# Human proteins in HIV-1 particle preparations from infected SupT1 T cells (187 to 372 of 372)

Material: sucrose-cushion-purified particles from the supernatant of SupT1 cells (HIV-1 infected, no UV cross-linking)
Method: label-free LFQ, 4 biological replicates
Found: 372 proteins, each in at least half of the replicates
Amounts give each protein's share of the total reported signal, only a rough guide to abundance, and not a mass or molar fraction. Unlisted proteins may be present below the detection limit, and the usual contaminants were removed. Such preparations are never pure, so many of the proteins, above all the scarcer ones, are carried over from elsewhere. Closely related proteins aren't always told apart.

| rank | gene | description | amount (%) | usual location |
| --- | --- | --- | --- | --- |
| 187 | VPS28 | Vacuolar protein sorting-associated protein 28 homolog | 0.049 | cell membrane and late endosome membrane |
| 188 | FNBP1 | Formin-binding protein 1 | 0.049 | cytoplasm and cytoskeleton |
| 189 | CAPZA1 | F-actin-capping protein subunit alpha-1 | 0.049 | cytoplasm and cytoskeleton |
| 190 | ATP2B4/ATP2B1 | Plasma membrane calcium-transporting ATPase 4 | 0.048 | cell membrane and cell projection |
| 191 | ABCF1 | ATP-binding cassette sub-family F member 1 | 0.048 | cytoplasm and nucleus |
| 192 | GNB2 | Guanine nucleotide-binding protein G(I)/G(S)/G(T) subunit beta-2 | 0.047 | cytoplasm and perinuclear region |
| 193 | RHEB | GTP-binding protein Rheb | 0.047 | endomembrane system and lysosome |
| 194 | DOCK11 | Dedicator of cytokinesis protein 11 | 0.046 |  |
| 195 | YWHAQ | 14-3-3 protein theta | 0.046 | cytoplasm |
| 196 | RPS2 | Small ribosomal subunit protein uS5 | 0.045 | cytoplasm and nucleus |
| 197 | YWHAG | 14-3-3 protein gamma | 0.045 | cytoplasm and cytosol |
| 198 | RPS26/RPS26P11 | Small ribosomal subunit protein eS26 | 0.045 | cytoplasm and cytosol |
| 199 | ZC3HAV1 | Zinc finger CCCH-type antiviral protein 1 | 0.045 | cytoplasm and nucleus |
| 200 | SLC3A2 | Amino acid transporter heavy chain SLC3A2 | 0.044 | apical cell membrane and cell membrane |
| 201 | RAB2A/RAB2B | Ras-related protein Rab-2A | 0.044 | endoplasmic reticulum and melanosome |
| 202 | CCT6A | T-complex protein 1 subunit zeta | 0.043 | cytoplasm |
| 203 | TCP1 | T-complex protein 1 subunit alpha | 0.043 | cytoplasm and cytosol |
| 204 | SYPL1 | Synaptophysin-like protein 1 | 0.042 | cytoplasmic vesicle membrane and melanosome |
| 205 | PRPF40A | Pre-mRNA-processing factor 40 homolog A | 0.042 | nucleus |
| 206 | CAND1 | Cullin-associated NEDD8-dissociated protein 1 | 0.042 | cytoplasm and nucleus |
| 207 | ARPC1B | Actin-related protein 2/3 complex subunit 1B | 0.041 | cytoplasm and cytoskeleton |
| 208 | RPL30 | Large ribosomal subunit protein eL30 | 0.041 | cytoplasm |
| 209 | SRRM1 | Serine/arginine repetitive matrix protein 1 | 0.041 | nucleus |
| 210 | SRSF11 | Serine/arginine-rich splicing factor 11 | 0.04 | nucleus |
| 211 | ARF5 | ADP-ribosylation factor 5 | 0.039 | Golgi and cytoplasm |
| 212 | RAC1/RAC3/RAC2 | Ras-related C3 botulinum toxin substrate 1 | 0.039 | cell membrane and melanosome |
| 213 | DARS1 | Aspartate--tRNA ligase, cytoplasmic | 0.039 | cytoplasm and cytosol |
| 214 | RPL29 | Large ribosomal subunit protein eL29 | 0.038 | cytoplasm |
| 215 | PNN | Pinin | 0.038 | nucleus and cell junction |
| 216 | YWHAB | 14-3-3 protein beta/alpha | 0.037 | cytoplasm and melanosome |
| 217 | VAT1 | Synaptic vesicle membrane protein VAT-1 homolog | 0.036 | cytoplasm and mitochondrion |
| 218 | CCT5 | T-complex protein 1 subunit epsilon | 0.036 | cytoplasm and cytoskeleton |
| 219 | COL6A1 | Collagen alpha-1(VI) chain | 0.036 | secreted and extracellular space |
| 220 | SF3B1 | Splicing factor 3B subunit 1 | 0.035 | nucleus |
| 221 | GNA13 | Guanine nucleotide-binding protein subunit alpha-13 | 0.035 | cell membrane and melanosome |
| 222 | CLTA | Clathrin light chain A | 0.035 | cytoplasmic vesicle membrane and membrane |
| 223 | U2AF2 | Splicing factor U2AF 65 kDa subunit | 0.034 | nucleus |
| 224 | MYBBP1A | Myb-binding protein 1A | 0.034 | cytoplasm and nucleus |
| 225 | CD1C | T-cell surface glycoprotein CD1c | 0.034 | cell membrane and endosome membrane |
| 226 | IPO5 | Importin-5 | 0.033 | cytoplasm and nucleus |
| 227 | CD151 | CD151 antigen | 0.033 | cell membrane |
| 228 | SLC1A4 | Neutral amino acid transporter A | 0.032 | membrane and melanosome |
| 229 | DDX23 | Probable ATP-dependent RNA helicase DDX23 | 0.032 | nucleus and chromosome |
| 230 | IGSF3 | Immunoglobulin superfamily member 3 | 0.031 | membrane |
| 231 | PABPC1/PABPC3 | Polyadenylate-binding protein 1 | 0.031 | cytoplasm and stress granule |
| 232 | GNAI3/GNAI1 | Guanine nucleotide-binding protein G(i) subunit alpha-3 | 0.03 | cytoplasm and cell membrane |
| 233 | LARP7 | La-related protein 7 | 0.03 | nucleus and nucleoplasm |
| 234 | SMC4 | Structural maintenance of chromosomes protein 4 | 0.03 | nucleus and cytoplasm |
| 235 | EIF5B | Eukaryotic translation initiation factor 5B | 0.03 | cytoplasm |
| 236 | DNM2 | Dynamin-2 | 0.03 | cytoplasm and cytoskeleton |
| 237 | SNRPD3 | Small nuclear ribonucleoprotein Sm D3 | 0.029 | cytoplasm and cytosol |
| 238 | PFN1 | Profilin-1 | 0.029 | cytoplasm and cytoskeleton |
| 239 | YBX1 | Y-box-binding protein 1 | 0.029 | cytoplasm and nucleus |
| 240 | RAB14 | Ras-related protein Rab-14 | 0.028 | recycling endosome and early endosome membrane |
| 241 | DDX6 | Probable ATP-dependent RNA helicase DDX6 | 0.028 | cytoplasm and p-body |
| 242 | CHMP4A | Charged multivesicular body protein 4a | 0.027 | cytoplasmic vesicle membrane and late endosome membrane |
| 243 | KPNB1 | Importin subunit beta-1 | 0.027 | cytoplasm and nucleus |
| 244 | HDGFL2 | Hepatoma-derived growth factor-related protein 2 | 0.027 | nucleus and cytoplasm |
| 245 | SLC44A1 | Choline transporter-like protein 1 | 0.027 | cell membrane and mitochondrion |
| 246 | RHOA | Transforming protein RhoA | 0.027 | cell membrane and cytoplasm |
| 247 | SERINC1 | Serine incorporator 1 | 0.026 | endoplasmic reticulum |
| 248 | LDLRAD4 | Low-density lipoprotein receptor class A domain-containing protein 4 | 0.026 | early endosome membrane |
| 249 | PA2G4 | Proliferation-associated protein 2G4 | 0.026 | cytoplasm and nucleus |
| 250 | PI4KA | Phosphatidylinositol 4-kinase alpha | 0.026 | cytoplasm and cell membrane |
| 251 | CLDND1 | Claudin domain-containing protein 1 | 0.025 | cell junction and tight junction |
| 252 | EHD3 | EH domain-containing protein 3 | 0.025 | recycling endosome membrane and cell membrane |
| 253 | RPL14 | Large ribosomal subunit protein eL14 | 0.025 | cytoplasm |
| 254 | HLA-B | HLA class I histocompatibility antigen, B alpha chain | 0.025 | cell membrane and endoplasmic reticulum |
| 255 | PGD | 6-phosphogluconate dehydrogenase, decarboxylating | 0.025 | cytoplasm |
| 256 | RAB22A/RAB31 | Ras-related protein Rab-22A | 0.025 | endosome membrane and cell membrane |
| 257 | VIPR2 | Vasoactive intestinal polypeptide receptor 2 | 0.024 | cell membrane |
| 258 | SLC7A3 | Cationic amino acid transporter 3 | 0.024 | cell membrane |
| 259 | EZR | Ezrin | 0.024 | apical cell membrane and cell projection |
| 260 | DDX39A/DDX39B | ATP-dependent RNA helicase DDX39A | 0.024 | nucleus and cytoplasm |
| 261 | DKC1 | H/ACA ribonucleoprotein complex subunit DKC1 | 0.023 | nucleus and nucleolus |
| 262 | ARF4 | ADP-ribosylation factor 4 | 0.023 | Golgi and membrane |
| 263 | RPS3A | Small ribosomal subunit protein eS1 | 0.023 | cytoplasm and nucleus |
| 264 | PARVB | Beta-parvin | 0.023 | cell junction and focal adhesion |
| 265 | RPL10 | Large ribosomal subunit protein uL16 | 0.023 | cytoplasm |
| 266 | TMEM106B | Transmembrane protein 106B | 0.023 | late endosome membrane and lysosome |
| 267 | H2BC3/H2BC21/H2BC17/… | Histone H2B type 1-B | 0.022 | nucleus and chromosome |
| 268 | RAB18 | Ras-related protein Rab-18 | 0.022 | endoplasmic reticulum and Golgi |
| 269 | TWF2 | Twinfilin-2 | 0.022 | cytoplasm and cytoskeleton |
| 270 | CXADR | Coxsackievirus and adenovirus receptor | 0.022 | cell membrane and basolateral cell membrane |
| 271 | RRAS2/RRAS | Ras-related protein R-Ras2 | 0.022 | cell membrane and Golgi |
| 272 | FABP5 | Fatty acid-binding protein 5 | 0.022 | cytoplasm and nucleus |
| 273 | SMARCA4/SMARCA2 | SWI/SNF-related matrix-associated actin-dependent regulator of chromatin subfamily A member 4 | 0.022 | nucleus |
| 274 | RPL18A | Large ribosomal subunit protein eL20 | 0.021 | cytoplasm |
| 275 | ULBP1 | UL16-binding protein 1 | 0.021 | cell membrane and endoplasmic reticulum |
| 276 | RAP2B | Ras-related protein Rap-2b | 0.021 | recycling endosome membrane |
| 277 | IL10RB | Interleukin-10 receptor subunit beta | 0.021 | membrane |
| 278 | SLCO3A1 | Solute carrier organic anion transporter family member 3A1 | 0.021 | basolateral cell membrane and apical cell membrane |
| 279 | RPL13 | Large ribosomal subunit protein eL13 | 0.021 | cytoplasm |
| 280 | RAN | GTP-binding nuclear protein Ran | 0.02 | nucleus and cytoplasm |
| 281 | CORO1C | Coronin-1C | 0.02 | cell membrane and cell projection |
| 282 | MCM3 | DNA replication licensing factor MCM3 | 0.02 | nucleus and chromosome |
| 283 | PPIG | Peptidyl-prolyl cis-trans isomerase G | 0.019 | nucleus |
| 284 | IFI16 | Gamma-interferon-inducible protein 16 | 0.019 | nucleus and cytoplasm |
| 285 | DDX5/DDX17 | Probable ATP-dependent RNA helicase DDX5 | 0.019 | nucleus and nucleolus |
| 286 | CPNE3 | Copine-3 | 0.019 | nucleus and cytoplasm |
| 287 | JAM3 | Junctional adhesion molecule C | 0.019 | cell membrane and cell junction |
| 288 | CD6 | T-cell differentiation antigen CD6 | 0.018 | cell membrane and secreted |
| 289 | RPL10A | Large ribosomal subunit protein uL1 | 0.018 | cytoplasm |
| 290 | HNRNPR | Heterogeneous nuclear ribonucleoprotein R | 0.018 | nucleus and microsome |
| 291 | MFGE8 | Lactadherin | 0.018 | membrane and secreted |
| 292 | SNRPD1 | Small nuclear ribonucleoprotein Sm D1 | 0.018 | cytoplasm and cytosol |
| 293 | CLIC1 | Chloride intracellular channel protein 1 | 0.017 | nucleus and cytoplasm |
| 294 | MARCKSL1 | MARCKS-related protein | 0.017 | cytoplasm and cytoskeleton |
| 295 | CD58 | Lymphocyte function-associated antigen 3 | 0.017 | cell membrane |
| 296 | SMPD3 | Sphingomyelin phosphodiesterase 3 | 0.016 | Golgi and cell membrane |
| 297 | TOP2B | DNA topoisomerase 2-beta | 0.016 | nucleus and nucleolus |
| 298 | CD28 | T-cell-specific surface glycoprotein CD28 | 0.015 | cell membrane and cell surface |
| 299 | PSMD2 | 26S proteasome non-ATPase regulatory subunit 2 | 0.015 |  |
| 300 | RBM25 | RNA-binding protein 25 | 0.015 | nucleus and cytoplasm |
| 301 | THOC2 | THO complex subunit 2 | 0.015 | nucleus and cytoplasm |
| 302 | PFKP | ATP-dependent 6-phosphofructokinase, platelet type | 0.015 | cytoplasm |
| 303 | RPL36 | Large ribosomal subunit protein eL36 | 0.014 | cytoplasm and cytosol |
| 304 | ALDOA | Fructose-bisphosphate aldolase A | 0.014 | cytoplasm and myofibril |
| 305 | NLGN4Y/NLGN4X/NLGN2 | Neuroligin-4, Y-linked | 0.014 | cell membrane and postsynaptic density membrane |
| 306 | RPL8 | Large ribosomal subunit protein uL2 | 0.014 | cytoplasm |
| 307 | YWHAH | 14-3-3 protein eta | 0.014 |  |
| 308 | KMT2C | Histone-lysine N-methyltransferase 2C | 0.014 | nucleus |
| 309 | THRAP3 | Thyroid hormone receptor-associated protein 3 | 0.014 | nucleus and nucleoplasm |
| 310 | RP2 | Protein XRP2 | 0.014 | cell membrane and cell projection |
| 311 | SRSF1 | Serine/arginine-rich splicing factor 1 | 0.013 | cytoplasm and nucleus |
| 312 | DIP2B | Disco-interacting protein 2 homolog B | 0.013 | cell projection and dendrite |
| 313 | ITGB2 | Integrin beta-2 | 0.013 | cell membrane and membrane raft |
| 314 | ATP1A3 | Sodium/potassium-transporting ATPase subunit alpha-3 | 0.013 | cell membrane |
| 315 | ACLY | ATP-citrate synthase | 0.013 | cytoplasm and cytosol |
| 316 | CCNY | Cyclin-Y | 0.013 | cell membrane and nucleus |
| 317 | PKN1 | Serine/threonine-protein kinase N1 | 0.013 | cytoplasm and nucleus |
| 318 | TM9SF2 | Transmembrane 9 superfamily member 2 | 0.012 | endosome membrane and Golgi |
| 319 | FGR | Tyrosine-protein kinase Fgr | 0.012 | cell membrane and cell projection |
| 320 | F13A1 | Coagulation factor XIII A chain | 0.012 | cytoplasm and secreted |
| 321 | PPP2R1A | Serine/threonine-protein phosphatase 2A 65 kDa regulatory subunit A alpha isoform | 0.012 | cytoplasm and nucleus |
| 322 | RAB21 | Ras-related protein Rab-21 | 0.011 | endoplasmic reticulum and Golgi |
| 323 | PGK1 | Phosphoglycerate kinase 1 | 0.011 | cytoplasm and cytosol |
| 324 | FDPS | Farnesyl pyrophosphate synthase | 0.011 | cytoplasm |
| 325 | GSPT1/GSPT2 | Eukaryotic peptide chain release factor GTP-binding subunit ERF3A | 0.01 |  |
| 326 | TCOF1 | Treacle protein | 0.01 | nucleus and nucleolus |
| 327 | DNAJC5 | DnaJ homolog subfamily C member 5 | 0.01 | cytoplasm and cytosol |
| 328 | RACK1 | Small ribosomal subunit protein RACK1 | 0.0099 | cell membrane and cytoplasm |
| 329 | NRAS/HRAS/KRAS | GTPase NRas | 0.0093 | cell membrane and Golgi |
| 330 | DSP | Desmoplakin | 0.0091 | cell junction and desmosome |
| 331 | SERINC3 | Serine incorporator 3 | 0.0087 | cell membrane and Golgi |
| 332 | ARF6 | ADP-ribosylation factor 6 | 0.0087 | cytoplasm and cytosol |
| 333 | BCLAF1 | Bcl-2-associated transcription factor 1 | 0.0087 | cytoplasm and nucleus |
| 334 | TBC1D10B | TBC1 domain family member 10B | 0.0086 | cytoplasm and cell membrane |
| 335 | HNRNPA1/HNRNPA1L2 | Heterogeneous nuclear ribonucleoprotein A1 | 0.0083 | nucleus and cytoplasm |
| 336 | RUVBL1 | RuvB-like 1 | 0.0082 | nucleus and nucleoplasm |
| 337 | PRNP | Major prion protein | 0.0078 | cell membrane and Golgi |
| 338 | LYAR | Cell growth-regulating nucleolar protein | 0.0074 | nucleus and nucleolus |
| 339 | RAB5A | Ras-related protein Rab-5A | 0.0074 | cell membrane and early endosome membrane |
| 340 | CAB39/CAB39L | Calcium-binding protein 39 | 0.0072 | cytoplasm |
| 341 | ATP2A3 | Sarcoplasmic/endoplasmic reticulum calcium ATPase 3 | 0.007 | nucleus and endoplasmic reticulum |
| 342 | PTPN6 | Tyrosine-protein phosphatase non-receptor type 6 | 0.0069 | cytoplasm and nucleus |
| 343 | TRA2A | Transformer-2 protein homolog alpha | 0.0069 | nucleus |
| 344 | JUP | Junction plakoglobin | 0.0068 | cell junction and adherens junction |
| 345 | PSIP1 | PC4 and SFRS1-interacting protein | 0.0065 | nucleus |
| 346 | H1-10 | Histone H1.10 | 0.0064 | nucleus and chromosome |
| 347 | SLC4A7 | Sodium bicarbonate cotransporter 3 | 0.0064 | basolateral cell membrane and apical cell membrane |
| 348 | IGF2R | Cation-independent mannose-6-phosphate receptor | 0.006 | Golgi and endosome membrane |
| 349 | CD72 | B-cell differentiation antigen CD72 | 0.006 | membrane |
| 350 | APCDD1 | Protein APCDD1 | 0.0051 | cell membrane |
| 351 | ARGLU1 | Arginine and glutamate-rich protein 1 | 0.005 | nucleus and chromosome |
| 352 | SLC43A3 | Equilibrative nucleobase transporter 1 | 0.0043 | basolateral cell membrane |
| 353 | CSE1L | Exportin-2 | 0.0036 | cytoplasm and nucleus |
| 354 | STK10 | Serine/threonine-protein kinase 10 | 0.0035 | cell membrane |
| 355 | MCM5 | DNA replication licensing factor MCM5 | 0.0035 | nucleus and chromosome |
| 356 | CAD | Multifunctional protein CAD | 0.0034 | cytoplasm and nucleus |
| 357 | PELP1 | Proline-, glutamic acid- and leucine-rich protein 1 | 0.0032 | nucleus and nucleolus |
| 358 | HNRNPA2B1 | Heterogeneous nuclear ribonucleoproteins A2/B1 | 0.0031 | nucleus and nucleoplasm |
| 359 | NCSTN | Nicastrin | 0.0031 | membrane and cytoplasmic vesicle membrane |
| 360 | ZC3H18 | Zinc finger CCCH domain-containing protein 18 | 0.003 | nucleus |
| 361 | CYRIB/CYRIA | CYFIP-related Rac1 interactor B | 0.0029 | membrane and mitochondrion |
| 362 | SRP9 | Signal recognition particle 9 kDa protein | 0.0027 | cytoplasm |
| 363 | CD99 | CD99 antigen | 0.0027 | membrane |
| 364 | ITGAL | Integrin alpha-L | 0.0024 | cell membrane |
| 365 | CWC22 | Pre-mRNA-splicing factor CWC22 homolog | 0.0023 | nucleus |
| 366 | C1QTNF3 | Complement C1q tumor necrosis factor-related protein 3 | 0.0022 | secreted |
| 367 | CD4 | T-cell surface glycoprotein CD4 | 0.002 | cell membrane |
| 368 | NRXN1 | Neurexin-1 | 0.002 | presynaptic cell membrane |
| 369 | ZNF91/ZNF808/ZNF320/… | Zinc finger protein 91 | 0.00096 | nucleus |
| 370 | SRSF4 | Serine/arginine-rich splicing factor 4 | 0.00077 | nucleus |
| 371 | ELMO1/ELMO2 | Engulfment and cell motility protein 1 | 0.00075 | cytoplasm and cell membrane |
| 372 | ROCK1 | Rho-associated protein kinase 1 | 0.00049 | cytoplasm and cytoskeleton |